# Arabidopsis thaliana At1g27990 (AT1G27990 protein)

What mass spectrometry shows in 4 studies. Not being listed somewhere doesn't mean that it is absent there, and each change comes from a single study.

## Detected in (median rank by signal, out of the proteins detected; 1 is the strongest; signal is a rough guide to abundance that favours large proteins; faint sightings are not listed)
• dry seed — #250 of 2800 (1 study)
• seed — #360 of 4400 (2 studies, 230 to 480)

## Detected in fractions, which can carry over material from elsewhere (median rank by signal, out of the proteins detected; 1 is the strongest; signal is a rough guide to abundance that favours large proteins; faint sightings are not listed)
• seed, polysomes — #240 of 5300 (1 study)
• seed, monosomes — #450 of 6300 (1 study)

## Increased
• Cvi-0 vs Col-0, imbibed seeds, monosomal fraction [seeds of Arabidopsis thaliana accession Cvi-0 vs seeds of Arabidopsis thaliana accession Col-0]: 24x (n=3)
• Cvi-0 vs Col-0, imbibed seeds, polysomal fraction [seeds of Arabidopsis thaliana accession Cvi-0 vs seeds of Arabidopsis thaliana accession Col-0]: 9.5x (n=3)

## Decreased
• YFP-AFP2 overexpression vs Col-0 wild type [dry seeds of Arabidopsis thaliana]: 1.9x (n=3)
• YFP-AFP2 overexpression vs dwa1 dwa2 double mutant, both in dwa1 dwa2 background [dry seeds of Arabidopsis thaliana]: 2.5x (n=3)
• imbibed (48 h) vs after-ripened seeds, monosomal fraction [seeds of Arabidopsis thaliana accession Col-0]: 17x (n=3)